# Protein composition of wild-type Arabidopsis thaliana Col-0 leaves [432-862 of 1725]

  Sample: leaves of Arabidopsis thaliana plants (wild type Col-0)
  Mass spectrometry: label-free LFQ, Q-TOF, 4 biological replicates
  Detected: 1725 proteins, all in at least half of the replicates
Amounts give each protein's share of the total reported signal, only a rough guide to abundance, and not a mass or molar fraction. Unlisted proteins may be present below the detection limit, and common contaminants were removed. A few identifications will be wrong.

rank	gene name	description	abundance (%)
432	At1g60420	Probable nucleoredoxin 1	0.046
433	OBAP1A	Oil body-associated protein 1A	0.046
434	HSP90-7	Endoplasmin homolog	0.045
435	SIR	Assimilatory sulfite reductase (ferredoxin), chloroplastic	0.045
436	CRD1	Magnesium-protoporphyrin IX monomethyl ester [oxidative] cyclase, chloroplastic	0.045
437	At3g08740	Elongation factor P (EF-P) family protein	0.045
438	GRF2	14-3-3-like protein GF14 omega	0.045
439	RPS3C	Small ribosomal subunit protein uS3x	0.045
440	MPH1	Protein MAINTENANCE OF PSII UNDER HIGH LIGHT 1	0.044
441	MLP28	MLP-like protein 28	0.044
442	DHAR1	Glutathione S-transferase DHAR1, mitochondrial	0.044
443	NAP1;2	Nucleosome assembly protein 1;2	0.044
444	RPL7C	Large ribosomal subunit protein uL30x	0.044
445	RPS10A/RPS10C	Small ribosomal subunit protein eS10z	0.044
446	GRF6	14-3-3-like protein G-BOX factor 14 lambda	0.044
447	NIT3	Nitrilase 3	0.044
448	CYTB5-E	Cytochrome b5 isoform E	0.044
449	ATX1	Copper transport protein ATX1	0.044
450	RPL21E/RPL21A	Large ribosomal subunit protein eL21x/eL21w	0.043
451	HSP70-4	Heat shock 70 kDa protein 4	0.043
452	XTH7	Probable xyloglucan endotransglucosylase/hydrolase protein 7	0.043
453	At1g78850/At1g78860	EP1-like glycoprotein 3	0.043
454	PLAT2	PLAT domain-containing protein 2	0.043
455	VHA-C	V-type proton ATPase subunit C	0.043
456	AHA2	ATPase 2, plasma membrane-type	0.043
457	UGP2	UTP--glucose-1-phosphate uridylyltransferase 2	0.043
458	ISPH	4-hydroxy-3-methylbut-2-enyl diphosphate reductase, chloroplastic	0.043
459	CAC2	Biotin carboxylase, chloroplastic	0.043
460	SCP2	Sterol carrier protein 2	0.043
461	PAP6	Plastid-lipid-associated protein 6, chloroplastic	0.043
462	At3g12390	Nascent polypeptide-associated complex subunit alpha-like protein 1	0.042
463	MFP2	Peroxisomal fatty acid beta-oxidation multifunctional protein MFP2	0.042
464	At3g20820	Leucine-rich repeat (LRR) family protein	0.042
465	rps14	Small ribosomal subunit protein uS14c	0.042
466	SAR1B/SAR1A	Small COPII coat GTPase SAR1B	0.042
467	CP31B	RNA-binding protein CP31B, chloroplastic	0.042
468	RPS25D/RPS25A	Small ribosomal subunit protein eS25x	0.042
469	CPN60B2	Chaperonin 60 subunit beta 2, chloroplastic	0.042
470	SKS5	AT1G76160 protein	0.042
471	AED3	Aspartyl protease AED3	0.042
472	LIL3.2	Light-harvesting complex-like protein 3 isotype 2, chloroplastic	0.042
473	CLPT1	ATP-dependent Clp protease ATP-binding subunit CLPT1, chloroplastic	0.042
474	FFC	Signal recognition particle subunit SRP54, chloroplastic	0.042
475	PCK1	Phosphoenolpyruvate carboxykinase (ATP) 1	0.042
476	CLPR4	ATP-dependent Clp protease proteolytic subunit-related protein 4, chloroplastic	0.042
477	GSTU20	Glutathione S-transferase U20	0.042
478	RPS10	Small ribosomal subunit protein uS10c	0.041
479	IMDH3	3-isopropylmalate dehydrogenase 3, chloroplastic	0.041
480	T12E18_90	AT3g54400/T12E18_90	0.041
481	CBBY	CBBY-like protein	0.041
482	BSD2	Protein BUNDLE SHEATH DEFECTIVE 2, chloroplastic	0.041
483	PNSL5	Photosynthetic NDH subunit of lumenal location 5, chloroplastic	0.041
484	DJ1A	Protein DJ-1 homolog A	0.041
485	At3g15360	Thioredoxin M4, chloroplastic	0.04
486	MLP34	MLP-like protein 34	0.04
487	CRT1	Calreticulin-1	0.04
488	At1g62780	Dimethylallyl, adenosine tRNA methylthiotransferase	0.04
489	GSA1	Glutamate-1-semialdehyde 2,1-aminomutase 1, chloroplastic	0.04
490	LEA26	At2g44060	0.04
491	APXS	L-ascorbate peroxidase S, chloroplastic/mitochondrial	0.04
492	FKBP16-3	Peptidyl-prolyl cis-trans isomerase FKBP16-3, chloroplastic	0.04
493	VDAC2	Mitochondrial outer membrane protein porin 2	0.04
494	PATL1	Patellin-1	0.04
495	At3g63540	Thylakoid lumenal 19 kDa protein, chloroplastic	0.04
496	PGD3	6-phosphogluconate dehydrogenase, decarboxylating 3, chloroplastic	0.039
497	TLL1	Triacylglycerol lipase-like 1	0.039
498	At1g09640	Probable elongation factor 1-gamma 1	0.039
499	RPL30B	Large ribosomal subunit protein eL30y	0.039
500	SBT1.7	Subtilisin-like protease SBT1.7	0.039
501	RPS7A	Small ribosomal subunit protein eS7z	0.039
502	AIR12	Auxin-induced in root cultures protein 12	0.039
503	ATPC	ATP synthase subunit gamma, mitochondrial	0.039
504	At3g05900	Neurofilament protein-like protein	0.038
505	PGM1	2,3-bisphosphoglycerate-independent phosphoglycerate mutase 1	0.038
506	RPL5A	Large ribosomal subunit protein uL18z	0.038
507	RPS12C	Small ribosomal subunit protein eS12y	0.038
508	VHA-E1	V-type proton ATPase subunit E1	0.038
509	PDH-E1 ALPHA	Pyruvate dehydrogenase E1 component subunit alpha-3, chloroplastic	0.038
510	PPC2	Phosphoenolpyruvate carboxylase 2	0.038
511	GLX1	Lactoylglutathione lyase GLX1	0.038
512	At3g13930	Dihydrolipoyllysine-residue acetyltransferase component 2 of pyruvate dehydrogenase complex, mitochondrial	0.038
513	HHL1	Protein HHL1, chloroplastic	0.038
514	TIF3I1	Eukaryotic translation initiation factor 3 subunit I	0.038
515	NUCL1	Nucleolin 1	0.037
516	YchF1	Obg-like ATPase 1	0.037
517	LTD	Protein LHCP TRANSLOCATION DEFECT	0.037
518	PREP1	Presequence protease 1, chloroplastic/mitochondrial	0.037
519	HCF244	Protein HIGH CHLOROPHYLL FLUORESCENCE PHENOTYPE 244, chloroplastic	0.037
520	CYP38	Peptidyl-prolyl cis-trans isomerase CYP38, chloroplastic	0.037
521	RPP2A	Large ribosomal subunit protein P2z	0.037
522	At2g21870	Probable ATP synthase 24 kDa subunit, mitochondrial	0.037
523	BCA4	Beta carbonic anhydrase 4	0.037
524	At3g26450	Major latex protein, putative	0.037
525	CSP4	Cold shock domain-containing protein 4	0.037
526	MPPalpha1	Probable mitochondrial-processing peptidase subunit alpha-1, mitochondrial	0.037
527	CLPT2	ATP-dependent Clp protease ATP-binding subunit CLPT2, chloroplastic	0.037
528	At4g27700	Rhodanese-like domain-containing protein 14, chloroplastic	0.037
529	MPPbeta	Probable mitochondrial-processing peptidase subunit beta, mitochondrial	0.037
530	RPS9	Small ribosomal subunit protein uS9c	0.037
531	PLDALPHA1	Phospholipase D alpha 1	0.037
532	PRXIIF	Peroxiredoxin-2F, mitochondrial	0.037
533	TS1	Threonine synthase 1, chloroplastic	0.036
534	VIPP1	Membrane-associated protein VIPP1, chloroplastic	0.036
535	PRF1	Profilin-1	0.036
536	CHLD	Magnesium-chelatase subunit ChlD, chloroplastic	0.036
537	PSAT1	Phosphoserine aminotransferase 1, chloroplastic	0.036
538	ML3	MD-2-related lipid-recognition protein 3	0.036
539	LIL3.1	Light-harvesting complex-like protein 3 isotype 1, chloroplastic	0.036
540	ADH1	Alcohol dehydrogenase class-P	0.036
541	SSU1	3-isopropylmalate dehydratase small subunit 1	0.035
542	RPL10C	Large ribosomal subunit protein uL16x	0.035
543	CNX1	Calnexin homolog 1	0.035
544	SDH	Sorbitol dehydrogenase	0.035
545	RH3	DEAD-box ATP-dependent RNA helicase 3, chloroplastic	0.035
546	GLYR1	Glyoxylate/succinic semialdehyde reductase 1	0.035
547	RPS7B	Small ribosomal subunit protein eS7y	0.035
548	RIDA	Reactive Intermediate Deaminase A, chloroplastic	0.035
549	RH56/RH15	DEAD-box ATP-dependent RNA helicase 56	0.035
550	At2g44920	Thylakoid lumenal 15 kDa protein 1, chloroplastic	0.035
551	HEME1	Uroporphyrinogen decarboxylase 1, chloroplastic	0.035
552	At1g16080	Nuclear protein	0.035
553	FUM1	Fumarate hydratase 1, mitochondrial	0.035
554	ACO4	1-aminocyclopropane-1-carboxylate oxidase 4	0.035
555	CLPC2	Chaperone protein ClpC2, chloroplastic	0.034
556	At1g24360	3-oxoacyl-[acyl-carrier-protein] reductase, chloroplastic	0.034
557	FNRL	F9L1.8 protein	0.034
558	TUBB6	Tubulin beta-6 chain	0.034
559	IMPA2	Importin subunit alpha-2	0.034
560	PAG1	Proteasome subunit alpha type-3	0.034
561	SAM1	S-adenosylmethionine synthase 1	0.034
562	PAP3	Probable plastid-lipid-associated protein 3, chloroplastic	0.034
563	SBP1	Selenium-binding protein 1	0.034
564	RPL13	Large ribosomal subunit protein uL13c	0.034
565	PKP1	Plastidial pyruvate kinase 1, chloroplastic	0.034
566	HEME2	Uroporphyrinogen decarboxylase 2, chloroplastic	0.034
567	MAP1B	Methionine aminopeptidase 1B, chloroplastic	0.034
568	PAF1/PAF2	Proteasome subunit alpha type-1-A	0.034
569	At4g22670	FAM10 family protein At4g22670	0.033
570	RFNR1	Ferredoxin--NADP reductase, root isozyme 1, chloroplastic	0.033
571	SVR3	Putative elongation factor TypA-like SVR3, chloroplastic	0.033
572	F26G5_50	At3g44100	0.033
573	EBP1	ERBB-3 BINDING PROTEIN 1	0.033
574	PPD5	PsbP domain-containing protein 5, chloroplastic	0.033
575	At5g06290	2-Cys peroxiredoxin BAS1-like, chloroplastic	0.033
576	ATJ3/ATJ2	Chaperone protein dnaJ 3	0.033
577	CHC2	Clathrin heavy chain 2	0.033
578	DIM	Delta(24)-sterol reductase	0.033
579	PETE	Plastocyanin minor isoform, chloroplastic	0.033
580	BGLU42	Beta-glucosidase 42	0.033
581	PDH2	Pyruvate dehydrogenase E1 component subunit beta-1, mitochondrial	0.033
582	PGMP	Phosphoglucomutase, chloroplastic	0.032
583	HSBP	Heat shock factor-binding protein	0.032
584	CLPR2	ATP-dependent Clp protease proteolytic subunit-related protein 2, chloroplastic	0.032
585	GSTF10	Glutathione S-transferase F10	0.032
586	YCF54	Protein YCF54, chloroplastic	0.032
587	At2g27680	At2g27680/F15K20.22	0.032
588	AXS2/AXS1	UDP-D-apiose/UDP-D-xylose synthase 2	0.032
589	petD	Cytochrome b6-f complex subunit 4	0.032
590	RPS17C/RPS17B/RPS17D/…	Small ribosomal subunit protein eS17x	0.032
591	At2g35410	Putative chloroplast RNA binding protein	0.032
592	DRP1A	Phragmoplastin DRP1A	0.032
593	MPA1	Puromycin-sensitive aminopeptidase	0.032
594	PHOT1	Phototropin-1	0.032
595	ESM1	GDSL esterase/lipase ESM1	0.032
596	ELF5A-2	Eukaryotic translation initiation factor 5A-2	0.032
597	LTA2	Dihydrolipoyllysine-residue acetyltransferase component 4 of pyruvate dehydrogenase complex, chloroplastic	0.032
598	THFS	Formate--tetrahydrofolate ligase	0.032
599	GRF5	14-3-3-like protein GF14 upsilon	0.032
600	NTF2B	Nuclear transport factor 2B	0.031
601	GAD2	Glutamate decarboxylase 2	0.031
602	OVA4	Tryptophan--tRNA ligase, chloroplastic/mitochondrial	0.031
603	AER	NADPH-dependent oxidoreductase 2-alkenal reductase	0.031
604	At1g17220	Translation initiation factor IF-2, chloroplastic	0.031
605	GAMMACA2	Gamma carbonic anhydrase 2, mitochondrial	0.031
606	JAL22	Jacalin-related lectin 22	0.031
607	RPS20	Small ribosomal subunit protein bS20c	0.031
608	BGLU44	Beta-glucosidase 44	0.031
609	BCCP1	Biotin carboxyl carrier protein of acetyl-CoA carboxylase 1, chloroplastic	0.031
610	PSB33	Rieske (2Fe-2S) domain-containing protein	0.031
611	NTRC	NADPH-dependent thioredoxin reductase 3	0.031
612	At1g29880	Glycine--tRNA ligase, mitochondrial 1	0.031
613	CAC3	Acetyl-coenzyme A carboxylase carboxyl transferase subunit alpha, chloroplastic	0.031
614	At1g32220	Uncharacterized protein At1g32220, chloroplastic	0.031
615	At2g19940	Probable N-acetyl-gamma-glutamyl-phosphate reductase, chloroplastic	0.031
616	CYS6	Cysteine proteinase inhibitor 6	0.03
617	PAP8	Probable plastid-lipid-associated protein 8, chloroplastic	0.03
618	GDI2	Guanosine nucleotide diphosphate dissociation inhibitor 2	0.03
619	CLPR1	ATP-dependent Clp protease proteolytic subunit-related protein 1, chloroplastic	0.03
620	APT1	Adenine phosphoribosyltransferase 1, chloroplastic	0.03
621	PAA1	Proteasome subunit alpha type-6-A	0.03
622	UCRQ-1/UCRQ-2	Cytochrome b-c1 complex subunit 8-1, mitochondrial	0.03
623	ASP2	Aspartate aminotransferase, cytoplasmic isozyme 1	0.03
624	HBP1	At1g17100	0.03
625	RPN2A	26S proteasome non-ATPase regulatory subunit 1 homolog A	0.03
626	PHS1	Alpha-glucan phosphorylase 1	0.03
627	PKP2	Plastidial pyruvate kinase 2	0.03
628	PAD2/PAD1	Proteasome subunit alpha type-7-B	0.03
629	At4g24830	Argininosuccinate synthase, chloroplastic	0.03
630	FBA3	Fructose-bisphosphate aldolase 3, chloroplastic	0.029
631	NIA2	Nitrate reductase [NADH] 2	0.029
632	ARGAH2/ARGAH1	Arginase 2, chloroplastic/mitochondrial	0.029
633	At1g29670	GDSL esterase/lipase At1g29670	0.029
634	GRF4	14-3-3-like protein GF14 phi	0.029
635	CARB	Carbamoyl phosphate synthase arginine-specific large chain, chloroplastic	0.029
636	GPX1	Phospholipid hydroperoxide glutathione peroxidase 1, chloroplastic	0.029
637	CHLI2	Magnesium-chelatase subunit ChlI-2, chloroplastic	0.029
638	ASN2	Asparagine synthetase [glutamine-hydrolyzing] 2	0.029
639	HSP70-10	Heat shock 70 kDa protein 10, mitochondrial	0.029
640	FIB1	rRNA 2'-O-methyltransferase fibrillarin 1	0.029
641	At3g20370	TRAF-like family protein	0.029
642	At5g13450	ATP synthase subunit O, mitochondrial	0.029
643	PBE1/PBE2	Proteasome subunit beta type-5-A	0.029
644	At3g52990	Pyruvate kinase	0.029
645	CYC1-1	Cytochrome c1 1, heme protein, mitochondrial	0.028
646	At1g75280	Isoflavone reductase homolog P3	0.028
647	ATP4	ATP synthase protein MI25	0.028
648	IIL1	3-isopropylmalate dehydratase large subunit, chloroplastic	0.028
649	At5g66530	glucose-6-phosphate 1-epimerase	0.028
650	RPL17	Large ribosomal subunit protein bL17c	0.028
651	At3g62120	Proline--tRNA ligase, cytoplasmic	0.028
652	FDH1	Formate dehydrogenase, chloroplastic/mitochondrial	0.028
653	ATP1	Probable pterin-4-alpha-carbinolamine dehydratase, chloroplastic	0.028
654	MQD19.19	Aluminum induced protein with YGL and LRDR motifs	0.028
655	PURA	Adenylosuccinate synthetase, chloroplastic	0.028
656	UEV1D	Ubiquitin-conjugating enzyme E2 variant 1D	0.028
657	BTR1	Protein BTR1	0.028
658	At1g04420	NAD(P)-linked oxidoreductase superfamily protein	0.028
659	At5g11770	NADH dehydrogenase [ubiquinone] iron-sulfur protein 7, mitochondrial	0.028
660	At4g34450	Coatomer subunit gamma	0.028
661	FTRC	Ferredoxin-thioredoxin reductase catalytic chain, chloroplastic	0.028
662	IF3-2	Translation initiation factor IF3-2, chloroplastic	0.028
663	TSN2	Ribonuclease TUDOR 2	0.028
664	CYP20-1	Peptidyl-prolyl cis-trans isomerase CYP20-1	0.028
665	FLA8	Fasciclin-like arabinogalactan protein 8	0.028
666	EMB3003	Dihydrolipoyllysine-residue acetyltransferase component 5 of pyruvate dehydrogenase complex, chloroplastic	0.028
667	TIC40	Protein TIC 40, chloroplastic	0.028
668	RSZ22/RSZ22A/RSZ21	Serine/arginine-rich splicing factor RSZ22	0.028
669	TOC159	Translocase of chloroplast 159, chloroplastic	0.027
670	ACBP6	Acyl-CoA-binding domain-containing protein 6	0.027
671	TIF4A-2	Eukaryotic initiation factor 4A-2	0.027
672	PAB8	Polyadenylate-binding protein 8	0.027
673	LYSA1	Diaminopimelate decarboxylase 1, chloroplastic	0.027
674	RHM1	Trifunctional UDP-glucose 4,6-dehydratase/UDP-4-keto-6-deoxy-D-glucose 3,5-epimerase/UDP-4-keto-L-rhamnose-reductase RHM1	0.027
675	At3g45310	Thiol protease aleurain-like	0.027
676	BXL1	Beta-D-xylosidase 1	0.027
677	ACLB-1	ATP-citrate synthase beta chain protein 1	0.027
678	At3g58140	Phenylalanine--tRNA ligase, chloroplastic/mitochondrial	0.027
679	At2g21530	At2g21530	0.027
680	TOC75-3	Protein TOC75-3, chloroplastic	0.027
681	RPL28	Large ribosomal subunit protein bL28c	0.027
682	CBSX3	CBS domain-containing protein CBSX3, mitochondrial	0.027
683	rpl22	Large ribosomal subunit protein uL22c	0.027
684	F7A7.17	Light-inducible protein ATLS1	0.027
685	DXR	1-deoxy-D-xylulose 5-phosphate reductoisomerase, chloroplastic	0.027
686	POP2	Gamma-aminobutyrate transaminase POP2, mitochondrial	0.027
687	STR9	Rhodanese-like domain-containing protein 9, chloroplastic	0.027
688	RPS17	Small ribosomal subunit protein uS17c	0.027
689	ZW9	At1g58270/F19C14_8	0.027
690	TIF3B1	Eukaryotic translation initiation factor 3 subunit B	0.027
691	At1g42960	Inner membrane localized protein	0.026
692	ALDH10A8	Aminoaldehyde dehydrogenase ALDH10A8, chloroplastic	0.026
693	FQR1/At4g27270	NAD(P)H dehydrogenase (quinone) FQR1	0.026
694	DHS2	Phospho-2-dehydro-3-deoxyheptonate aldolase 2, chloroplastic	0.026
695	PDIL2-1	Protein disulfide-isomerase like 2-1	0.026
696	NAD7	NADH dehydrogenase [ubiquinone] iron-sulfur protein 2	0.026
697	RABA2A	Ras-related protein RABA2a	0.026
698	TSB1/TSB2	Tryptophan synthase beta chain 1, chloroplastic	0.026
699	AHA1	ATPase 1, plasma membrane-type	0.026
700	LOX2	Lipoxygenase 2, chloroplastic	0.026
701	PMDH1	Malate dehydrogenase 1, peroxisomal	0.026
702	PAC1	Proteasome subunit alpha type-4-A	0.026
703	GRXC4	Glutaredoxin-C4	0.026
704	GSTF6/GSTF7	Glutathione S-transferase F6	0.026
705	CHLH	Magnesium-chelatase subunit ChlH, chloroplastic	0.026
706	FLA2	Fasciclin-like arabinogalactan protein 2	0.026
707	RPN7	26S proteasome non-ATPase regulatory subunit 6 homolog	0.025
708	SBT1.4	Subtilisin-like protease SBT1.4	0.025
709	At5g10160	3-hydroxyacyl-[acyl-carrier-protein] dehydratase	0.025
710	PAE7	Pectin acetylesterase 7	0.025
711	GDH2	Glutamate dehydrogenase 2	0.025
712	QCR7-1	Cytochrome b-c1 complex subunit 7-1, mitochondrial	0.025
713	EMB3147	EMBRYO DEFECTIVE 3147	0.025
714	ACR12	ACT domain-containing protein ACR12	0.025
715	CYTC-1/CYTC-2	Cytochrome c-1	0.025
716	At1g01080	RNA-binding (RRM/RBD/RNP motifs) family protein	0.025
717	MEE59	AT4g37300/C7A10_60	0.025
718	At3g11930	Adenine nucleotide alpha hydrolases-like superfamily protein	0.025
719	CYFBP	Fructose-1,6-bisphosphatase, cytosolic	0.025
720	At2g40290	Eukaryotic translation initiation factor 2 subunit alpha homolog	0.025
721	OOP	Organellar oligopeptidase A, chloroplastic/mitochondrial	0.025
722	EMB2768	Tyrosine--tRNA ligase, chloroplastic/mitochondrial	0.025
723	At3g11710	Lysine--tRNA ligase, cytoplasmic	0.025
724	PBA1	Proteasome subunit beta type-6	0.025
725	APXT	L-ascorbate peroxidase T, chloroplastic	0.025
726	FLA7	Fasciclin-like arabinogalactan protein 7	0.025
727	At5g27470	Serine--tRNA ligase, cytoplasmic	0.025
728	SKL1	Probable inactive shikimate kinase like 1, chloroplastic	0.025
729	OBAP2A	Oil body-associated protein 2A	0.024
730	At3g23600	Alpha/beta-Hydrolases superfamily protein	0.024
731	RPS25B	Small ribosomal subunit protein eS25y	0.024
732	PUMP1	Mitochondrial uncoupling protein 1	0.024
733	APM1	Aminopeptidase M1	0.024
734	At4g30010	AT4g30010/F6G3_40	0.024
735	SAFE1	Rubisco methyltransferase family protein	0.024
736	CML13	Probable calcium-binding protein CML13	0.024
737	PGM2	Probable 2,3-bisphosphoglycerate-independent phosphoglycerate mutase 2	0.024
738	ALDH2B4	Aldehyde dehydrogenase family 2 member B4, mitochondrial	0.024
739	FLU	Protein FLUORESCENT IN BLUE LIGHT, chloroplastic	0.024
740	At1g60710	Probable aldo-keto reductase 4	0.024
741	At4g21020	Late embryogenesis abundant protein (LEA) family protein	0.024
742	At3g17020	AT3g17020/K14A17_14	0.024
743	PAB2	Polyadenylate-binding protein 2	0.024
744	PAP2	Probable plastid-lipid-associated protein 2, chloroplastic	0.024
745	SFGH	S-formylglutathione hydrolase	0.024
746	CCT8	T-complex protein 1 subunit theta	0.024
747	TRA2	Aldolase-type TIM barrel family protein	0.024
748	PAP13	Probable plastid-lipid-associated protein 13, chloroplastic	0.024
749	CLPR3	ATP-dependent Clp protease proteolytic subunit-related protein 3, chloroplastic	0.024
750	RPS24A	Small ribosomal subunit protein eS24z	0.024
751	PPD1	PsbP domain-containing protein 1, chloroplastic	0.024
752	RGGC	RGG repeats nuclear RNA binding protein C	0.023
753	ACLA-1/ACLA-2	ATP-citrate synthase alpha chain protein 1	0.023
754	ACO1	Aconitate hydratase 1	0.023
755	RPS15D/RPS15A	Small ribosomal subunit protein uS19x	0.023
756	ISPG	4-hydroxy-3-methylbut-2-en-1-yl diphosphate synthase (ferredoxin), chloroplastic	0.023
757	GSH1	Glutamate--cysteine ligase, chloroplastic	0.023
758	PHB3/PHB4	Prohibitin-3, mitochondrial	0.023
759	RGP2	UDP-arabinopyranose mutase 2	0.023
760	At1g18070	Eukaryotic peptide chain release factor GTP-binding subunit	0.023
761	CATHB3	Cathepsin B-like protease 3	0.023
762	UPP	Uracil phosphoribosyltransferase, chloroplastic	0.023
763	EMB1467	NADH dehydrogenase [ubiquinone] iron-sulfur protein 1, mitochondrial	0.023
764	PDIL1-2	Protein disulfide isomerase-like 1-2	0.023
765	DVR	Divinyl chlorophyllide a 8-vinyl-reductase, chloroplastic	0.023
766	PAP4/PAP5	Probable plastid-lipid-associated protein 4, chloroplastic	0.023
767	TUBB8	Tubulin beta-8 chain	0.023
768	At5g52840	Probable NADH dehydrogenase [ubiquinone] 1 alpha subcomplex subunit 5, mitochondrial	0.023
769	RPT2A/RPT2B	26S proteasome regulatory subunit 4 homolog A	0.023
770	CHC1	Clathrin heavy chain 1	0.023
771	ALATS	Alanine--tRNA ligase	0.023
772	TIF3C1	Eukaryotic translation initiation factor 3 subunit C	0.023
773	CCT1	T-complex protein 1 subunit alpha	0.023
774	NAD9	NADH dehydrogenase [ubiquinone] iron-sulfur protein 3	0.023
775	BPL1	Putative RRM-containing protein	0.023
776	ALAAT1	Alanine aminotransferase 1, mitochondrial	0.023
777	BOU	Mitochondrial carnitine/acylcarnitine carrier-like protein	0.023
778	OSCA3.1	Hyperosmolality-gated Ca2+ permeable channel 3.1	0.023
779	VHA-d1/VHA-d2	V-type proton ATPase subunit d1	0.023
780	CCT4	T-complex protein 1 subunit delta	0.023
781	FDC1	Ferredoxin C 1, chloroplastic	0.023
782	SAM2	S-adenosylmethionine synthase 2	0.023
783	LEA14	Probable desiccation-related protein LEA14	0.023
784	FKBP15-2/FKBP15-1	Peptidyl-prolyl cis-trans isomerase FKBP15-2	0.023
785	CPN10	10 kDa chaperonin, mitochondrial	0.022
786	At1g73110	Ribulose bisphosphate carboxylase/oxygenase activase, chloroplastic	0.022
787	APA1	Aspartic proteinase A1	0.022
788	TIF3F1	Eukaryotic translation initiation factor 3 subunit F	0.022
789	RBG2	Glycine-rich RNA-binding protein 2, mitochondrial	0.022
790	JAL35	Jacalin-related lectin 35	0.022
791	RPN3A/RPN3B	26S proteasome non-ATPase regulatory subunit 3 homolog A	0.022
792	At5g08300	Succinate--CoA ligase [ADP-forming] subunit alpha-1, mitochondrial	0.022
793	RPP1A	Large ribosomal subunit protein P1w	0.022
794	At5g25754	Eukaryotic translation initiation factor 3 subunit L	0.022
795	LAP2/LAP3	Leucine aminopeptidase 2, chloroplastic	0.022
796	THRRS	Threonine--tRNA ligase, mitochondrial 1	0.022
797	UBA1	Ubiquitin-activating enzyme E1 1	0.022
798	ycf3	Photosystem I assembly protein Ycf3	0.022
799	RPP3A	Large ribosomal subunit protein P3z	0.022
800	At1g27090	Glycine-rich protein	0.022
801	PATL2	Patellin-2	0.022
802	NRS/ER	Bifunctional dTDP-4-dehydrorhamnose 3,5-epimerase/dTDP-4-dehydrorhamnose reductase	0.022
803	SPDSYN1	Spermidine synthase 1	0.022
804	At1g08110	Lactoylglutathione lyase	0.022
805	RPN5A/RPN5B	26S proteasome non-ATPase regulatory subunit 12 homolog A	0.022
806	XYLA	Xylose isomerase	0.022
807	RPN12A	26S proteasome non-ATPase regulatory subunit 8 homolog A	0.022
808	UGT74D1	UDP-glycosyltransferase 74D1	0.022
809	At3g62530	ARM repeat superfamily protein	0.022
810	OVA3	Glutamate--tRNA ligase, chloroplastic/mitochondrial	0.022
811	CYC1-2	Cytochrome c1 2, heme protein, mitochondrial	0.022
812	RPS19A	Small ribosomal subunit protein eS19z	0.022
813	TIF3E1	Eukaryotic translation initiation factor 3 subunit E	0.022
814	APE1	Acclimation of photosynthesis to environment	0.021
815	CCT5	T-complex protein 1 subunit epsilon	0.021
816	PYRE-F	Uridine 5'-monophosphate synthase	0.021
817	IDH5	Isocitrate dehydrogenase [NAD] catalytic subunit 5, mitochondrial	0.021
818	ALEU	Thiol protease aleurain	0.021
819	CCT7	T-complex protein 1 subunit eta	0.021
820	At5g47840	Adenylate kinase 2, chloroplastic	0.021
821	At1g52360	Coatomer subunit beta'-2	0.021
822	ATS1	Glycerol-3-phosphate acyltransferase, chloroplastic	0.021
823	GAMMACAL1/GAMMACAL2	Gamma carbonic anhydrase-like 1, mitochondrial	0.021
824	BTF3	Basic transcription factor 3	0.021
825	At4g09670	Uncharacterized oxidoreductase At4g09670	0.021
826	FKBP16-4	Peptidyl-prolyl cis-trans isomerase FKBP16-4, chloroplastic	0.021
827	CXE12	Probable carboxylesterase 12	0.021
828	PFP-BETA1	Pyrophosphate--fructose 6-phosphate 1-phosphotransferase subunit beta 1	0.021
829	At3g15020	Malate dehydrogenase 2, mitochondrial	0.021
830	TIF3H1	Eukaryotic translation initiation factor 3 subunit H	0.021
831	CGR2	Probable pectin methylesterase CGR2	0.02
832	LACS4	Long chain acyl-CoA synthetase 4	0.02
833	PBG1	Proteasome subunit beta type-4	0.02
834	NAP1;1	Nucleosome assembly protein 1;1	0.02
835	RPT5A/RPT5B	26S proteasome regulatory subunit 6A homolog A	0.02
836	NAA15	N-terminal acetyltransferase A complex auxiliary subunit NAA15	0.02
837	SS1	Starch synthase 1, chloroplastic/amyloplastic	0.02
838	FAB2	Stearoyl-[acyl-carrier-protein] 9-desaturase 7, chloroplastic	0.02
839	DAPF	Diaminopimelate epimerase, chloroplastic	0.02
840	THIC	Phosphomethylpyrimidine synthase, chloroplastic	0.02
841	ALDH2C4	Aldehyde dehydrogenase family 2 member C4	0.02
842	EMB2360	Glutathione reductase, chloroplastic	0.02
843	At5g14450	GDSL esterase/lipase At5g14450	0.02
844	At1g66430	Probable fructokinase-6, chloroplastic	0.02
845	GSDA	Guanosine deaminase	0.02
846	RH37/RH52	DEAD-box ATP-dependent RNA helicase 37	0.02
847	RPS6A	Small ribosomal subunit protein eS6z	0.02
848	At5g05010	Coatomer subunit delta	0.02
849	PIP1.4/PIP2-5/PIP1-1	Probable aquaporin PIP1-4	0.02
850	CPFTSY	Cell division protein FtsY homolog, chloroplastic	0.02
851	At1g12230	transaldolase	0.02
852	At1g23190	Probable phosphoglucomutase, cytoplasmic 1	0.02
853	CBSX1	CBS domain-containing protein CBSX1, chloroplastic	0.02
854	GEP	Probable glutamyl endopeptidase, chloroplastic	0.02
855	PAE2/PAE1	Proteasome subunit alpha type-5-B	0.02
856	PPA1/PPA5	Soluble inorganic pyrophosphatase 1	0.02
857	F22O6_120	At3g52500	0.02
858	PYRB	Aspartate carbamoyltransferase, chloroplastic	0.02
859	CYTB5-D	Cytochrome B5 isoform D	0.019
860	MTG13.11	Low-density receptor-like protein	0.019
861	BGAL10	Beta-galactosidase 10	0.019
862	PROC1	Pyrroline-5-carboxylate reductase	0.019